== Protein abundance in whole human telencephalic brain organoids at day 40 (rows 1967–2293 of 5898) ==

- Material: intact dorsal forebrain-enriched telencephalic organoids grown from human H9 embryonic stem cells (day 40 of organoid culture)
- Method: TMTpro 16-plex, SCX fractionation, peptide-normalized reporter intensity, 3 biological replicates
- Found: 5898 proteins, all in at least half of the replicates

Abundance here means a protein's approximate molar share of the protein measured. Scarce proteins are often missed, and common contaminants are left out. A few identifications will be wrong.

rank,gene,amount (%)
1967,HMGCL,0.014
1968,DRAP1,0.014
1969,POLR2I,0.014
1970,MMAB,0.014
1971,CD47,0.014
1972,RNF20,0.014
1973,UFC1,0.014
1974,LRRC57,0.014
1975,TMEM167A,0.014
1976,UBE2G1,0.014
1977,SPTBN2,0.014
1978,SLC25A6,0.014
1979,VPS36,0.014
1980,LARP7,0.014
1981,MYEF2,0.014
1982,PGM2L1,0.014
1983,MFGE8,0.014
1984,FSD1L,0.014
1985,PMPCA,0.014
1986,RABEP1,0.014
1987,NDUFS4,0.014
1988,BCAP29,0.014
1989,EXOSC2,0.014
1990,RWDD1,0.014
1991,ISCA1,0.014
1992,SEC11C,0.014
1993,FAM168A,0.014
1994,LYRM4,0.014
1995,GPD2,0.014
1996,EXOC5,0.014
1997,LUC7L,0.014
1998,L1CAM,0.014
1999,STRN4,0.013
2000,PEF1,0.013
2001,CHMP2B,0.013
2002,LONP1,0.013
2003,YLPM1,0.013
2004,MGMT,0.013
2005,FOXK1,0.013
2006,HSD17B11,0.013
2007,EEF2,0.013
2008,FAM136A,0.013
2009,RIC8A,0.013
2010,SIN3A,0.013
2011,GULP1,0.013
2012,RSF1,0.013
2013,FHL1,0.013
2014,AK4,0.013
2015,ATP13A1,0.013
2016,GFUS,0.013
2017,TMED9,0.013
2018,PELP1,0.013
2019,UROD,0.013
2020,TOR1AIP1,0.013
2021,MAP2K4,0.013
2022,SYMPK,0.013
2023,TMEM65,0.013
2024,NIPSNAP3A,0.013
2025,CCDC47,0.013
2026,CARS1,0.013
2027,TUSC3,0.013
2028,CLASP1,0.013
2029,CDK5RAP3,0.013
2030,WASF1,0.013
2031,TPMT,0.013
2032,SLC25A24,0.013
2033,ACTN1,0.013
2034,KIFBP,0.013
2035,NDUFS3,0.013
2036,TOP2A,0.013
2037,MFAP1,0.013
2038,C1orf122,0.013
2039,GNB2,0.013
2040,COPG1,0.013
2041,MRPS11,0.013
2042,LCLAT1,0.013
2043,NOL4L,0.013
2044,ILK,0.013
2045,MDP1,0.013
2046,SNX27,0.013
2047,C1QBP,0.013
2048,MRPL57,0.013
2049,NUP37,0.013
2050,EPB41L3,0.013
2051,CNOT1,0.013
2052,PHAX,0.013
2053,CPNE2,0.013
2054,NFU1,0.013
2055,NUP155,0.013
2056,LRRC20,0.013
2057,AIMP2,0.013
2058,SRPK2,0.013
2059,THOC6,0.013
2060,POFUT1,0.013
2061,ANKFY1,0.013
2062,SRC,0.013
2063,MAP7D1,0.013
2064,GET4,0.013
2065,EIF2B3,0.013
2066,MTCH1,0.013
2067,DCXR,0.013
2068,CORO2B,0.013
2069,FIBP,0.013
2070,TMX4,0.013
2071,FAM50A,0.013
2072,DRG2,0.013
2073,TTC5,0.013
2074,MCCC2,0.013
2075,FTL,0.013
2076,BTBD17,0.013
2077,KPNA1,0.013
2078,DPCD,0.013
2079,RING1,0.013
2080,CCAR1,0.013
2081,RAB12,0.013
2082,IGF2R,0.013
2083,CDC42EP4,0.013
2084,PMPCB,0.013
2085,BCCIP,0.013
2086,DNAJC17,0.013
2087,SNAP29,0.013
2088,IMPACT,0.013
2089,PLEKHA5,0.013
2090,RTCA,0.013
2091,Mgu,0.013
2092,MAZ,0.013
2093,ZNF358,0.013
2094,PDE6D,0.013
2095,BAG4,0.013
2096,POMK,0.013
2097,GTF3C5,0.013
2098,NHLRC2,0.013
2099,TRAF2,0.013
2100,PPOX,0.013
2101,CDS2,0.013
2102,CDC16,0.013
2103,BPGM,0.013
2104,ABHD16A,0.013
2105,MYH9,0.013
2106,GNG4,0.013
2107,CCDC43,0.013
2108,NAXD,0.013
2109,LHPP,0.013
2110,MYO5A,0.013
2111,CDKN1B,0.013
2112,UBA5,0.013
2113,GALE,0.013
2114,UBQLN1,0.013
2115,DNAAF10,0.012
2116,DCAKD,0.012
2117,PPP1CA,0.012
2118,PDHX,0.012
2119,SMYD5,0.012
2120,METTL3,0.012
2121,UBQLN4,0.012
2122,TM7SF2,0.012
2123,TDG,0.012
2124,HNRNPH2,0.012
2125,CYRIA,0.012
2126,NUP88,0.012
2127,SFXN5,0.012
2128,LSG1,0.012
2129,SRP19,0.012
2130,ACSS2,0.012
2131,VPS18,0.012
2132,SALL2,0.012
2133,TIMM29,0.012
2134,EFNB2,0.012
2135,BAIAP2,0.012
2136,PRPSAP1,0.012
2137,DUSP12,0.012
2138,VPS4B,0.012
2139,KCTD12,0.012
2140,MRPL55,0.012
2141,NCSTN,0.012
2142,RTL8A,0.012
2143,VPS25,0.012
2144,SCYL1,0.012
2145,GRSF1,0.012
2146,PDXP,0.012
2147,SUPT5H,0.012
2148,EXOC4,0.012
2149,TIAL1,0.012
2150,EPB41L2,0.012
2151,SEC23IP,0.012
2152,RER1,0.012
2153,PAAF1,0.012
2154,LYRM2,0.012
2155,CHRAC1,0.012
2156,SLC1A4,0.012
2157,SPG21,0.012
2158,CRAT,0.012
2159,CHERP,0.012
2160,LAS1L,0.012
2161,PRKX,0.012
2162,NT5C,0.012
2163,ZC3H4,0.012
2164,MRPL49,0.012
2165,TSFM,0.012
2166,BRD2,0.012
2167,TRIP13,0.012
2168,CYBC1,0.012
2169,TRMT61A,0.012
2170,FNDC3A,0.012
2171,SMYD3,0.012
2172,SAP30BP,0.012
2173,MEST,0.012
2174,UPF3B,0.012
2175,MEPCE,0.012
2176,DIS3,0.012
2177,EPS15L1,0.012
2178,NT5C3B,0.012
2179,UQCRFS1,0.012
2180,TTC33,0.012
2181,COPS7B,0.012
2182,CCT4,0.012
2183,ANXA11,0.012
2184,COPG2,0.012
2185,HIP1R,0.012
2186,TAGLN,0.012
2187,DLAT,0.012
2188,CDK16,0.012
2189,ATP1B2,0.012
2190,PWP1,0.012
2191,TOMM34,0.012
2192,PARVA,0.012
2193,PHYHIP,0.012
2194,RELA,0.012
2195,ATP6V0A1,0.012
2196,TMEFF1,0.012
2197,RAB3GAP1,0.012
2198,NUP210,0.012
2199,MZT2B,0.012
2200,GOLIM4,0.012
2201,TRAPPC4,0.012
2202,STK26,0.012
2203,TPM3,0.012
2204,CEP41,0.012
2205,GTPBP4,0.012
2206,OSGEP,0.012
2207,SDF2L1,0.012
2208,MRPL19,0.012
2209,EMX1,0.012
2210,OGFR,0.012
2211,SLC1A3,0.012
2212,UBQLN2,0.012
2213,PCCB,0.012
2214,SRGAP3,0.012
2215,IGFBP5,0.012
2216,TRIM2,0.012
2217,NUP43,0.012
2218,LEMD2,0.012
2219,LIN7C,0.012
2220,RASSF2,0.012
2221,PLRG1,0.012
2222,USP11,0.012
2223,TBR1,0.012
2224,PRNP,0.012
2225,NFIA,0.012
2226,PTGR1,0.012
2227,SDHA,0.012
2228,DHX30,0.012
2229,FADS1,0.012
2230,EIF2A,0.012
2231,CUL4B,0.012
2232,KIF3A,0.012
2233,ATG12,0.012
2234,NELFA,0.012
2235,FKBP2,0.012
2236,RDH14,0.012
2237,IDE,0.012
2238,VPS45,0.012
2239,FNTA,0.012
2240,RIMOC1,0.012
2241,GLRX5,0.012
2242,CMTM3,0.012
2243,EPN1,0.012
2244,SYP,0.012
2245,DBR1,0.012
2246,DNAJB6,0.012
2247,EFL1,0.012
2248,NUP160,0.012
2249,RBM12B,0.012
2250,MOCS3,0.012
2251,NIBAN2,0.012
2252,AP1B1,0.012
2253,SON,0.012
2254,TRMT10C,0.012
2255,THOC2,0.012
2256,HACD2,0.012
2257,NUFIP2,0.012
2258,ZPR1,0.012
2259,NPTN,0.012
2260,NDUFC1,0.012
2261,ZNF638,0.012
2262,BRCC3,0.012
2263,NCK1,0.012
2264,ABHD11,0.012
2265,RPL7L1,0.012
2266,RBBP5,0.012
2267,MRPL48,0.012
2268,WASL,0.012
2269,TPD52,0.012
2270,BIN1,0.012
2271,NDUFS8,0.011
2272,TATDN1,0.011
2273,ISCU,0.011
2274,STX4,0.011
2275,RPS6KA3,0.011
2276,CADPS,0.011
2277,STX18,0.011
2278,NUDT9,0.011
2279,TOMM6,0.011
2280,ZNF219,0.011
2281,NCDN,0.011
2282,ZMYM4,0.011
2283,EXOC8,0.011
2284,SPATA33,0.011
2285,NDUFA9,0.011
2286,CLIP2,0.011
2287,PPP2R5C,0.011
2288,TMED4,0.011
2289,HDAC1,0.011
2290,ZFP91,0.011
2291,TXLNG,0.011
2292,RFC2,0.011
2293,STAT5B,0.011